== Candida albicans Proteasome regulatory particle lid subunit (RPN5) ==

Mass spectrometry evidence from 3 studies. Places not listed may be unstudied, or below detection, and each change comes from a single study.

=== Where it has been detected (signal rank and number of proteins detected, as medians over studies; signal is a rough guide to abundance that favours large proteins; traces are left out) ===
- cultured cells — no. 1100 of 3800 (2 studies, 1000 to 1100)
- bone marrow-derived macrophages (Mus musculus with Candida albicans) — no. 4000 of 9300 (1 study)

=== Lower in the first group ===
- Spider medium vs YNB minimal medium [Candida albicans SC5314 cells]: 1.6x (n=4)